## Metabolites in human pluripotent stem cell-derived Schwann cells cultured in 5 mM glucose

Schwann cells, the myelinating glia of peripheral nerves, were derived from human pluripotent stem cells and kept for 72 hours in medium containing 5 mM glucose, a normal level that serves as the baseline in a cell model of diabetic neuropathy. Cell pellets were extracted and derivatized, and small polar metabolites and fatty acids were measured by gas chromatography with time-of-flight mass spectrometry.

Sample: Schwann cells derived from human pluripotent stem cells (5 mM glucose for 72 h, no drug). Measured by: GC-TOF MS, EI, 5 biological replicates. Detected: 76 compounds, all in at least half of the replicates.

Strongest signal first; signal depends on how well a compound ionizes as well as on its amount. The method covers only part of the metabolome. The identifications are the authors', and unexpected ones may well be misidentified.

| rank | name |
| --- | --- |
| 1 | Pyroglutamic acid |
| 2 | Phosphate |
| 3 | Lactic acid |
| 4 | Valine |
| 5 | Stearic acid |
| 6 | Glutamic acid |
| 7 | Isoleucine |
| 8 | Leucine |
| 9 | Alanine |
| 10 | Aspartic acid |
| 11 | Glutamine |
| 12 | Glycine |
| 13 | myo-Inositol |
| 14 | Palmitic acid |
| 15 | Phenylalanine |
| 16 | Pyrophosphate |
| 17 | Tyrosine |
| 18 | Lysine |
| 19 | Citric acid |
| 20 | Hypoxanthine |
| 21 | Serine |
| 22 | Pelargonic acid |
| 23 | Pyruvic acid |
| 24 | Methionine |
| 25 | Glucose |
| 26 | Malic acid |
| 27 | Asparagine |
| 28 | Putrescine |
| 29 | Glucose 1-phosphate |
| 30 | beta-Alanine |
| 31 | Nicotinamide |
| 32 | Fumaric acid |
| 33 | Urea |
| 34 | Pantothenic acid |
| 35 | Ornithine |
| 36 | 4-Hydroxybutyric acid |
| 37 | Benzoic acid |
| 38 | Lauric acid |
| 39 | Threonine |
| 40 | AMP |
| 41 | Threonic acid |
| 42 | Heptadecanoic acid |
| 43 | Arachidic acid |
| 44 | Pentadecanoic acid |
| 45 | UDP-glucuronic acid |
| 46 | 2-Ketoisocaproic acid |
| 47 | 2-Oxoglutaric acid |
| 48 | Inosine |
| 49 | Succinic acid |
| 50 | Cysteine |
| 51 | UDP-N-acetylglucosamine |
| 52 | Lactamide |
| 53 | Glycolic acid |
| 54 | Cholesterol |
| 55 | Glyceric acid |
| 56 | Oxalic acid |
| 57 | Myristic acid |
| 58 | N-Acetylaspartic acid |
| 59 | Glycerol 3-phosphate |
| 60 | MG 17:0 |
| 61 | Adenine |
| 62 | 1,2,4-Benzenetriol |
| 63 | Capric acid |
| 64 | Sorbitol |
| 65 | Mannose |
| 66 | 5-Aminovaleric acid |
| 67 | Isoribose |
| 68 | Ribitol |
| 69 | Fructose |
| 70 | N-Acetylglutamic acid |
| 71 | Ribonic acid |
| 72 | 2-Hydroxyglutaric acid |
| 73 | 3-Phosphoglyceric acid |
| 74 | Sucrose |
| 75 | 3-Aminoisobutyric acid |
| 76 | Glucose 6-phosphate |

Pyroglutamic acid leads the list, but in this kind of gas chromatography it forms largely from glutamine and glutamate cyclizing during sample derivatization, so it does not reflect a true cellular pool. Below it come phosphate, lactate from glycolysis and free amino acids such as valine, glutamate, isoleucine and leucine, together with the saturated fatty acids stearate and palmitate.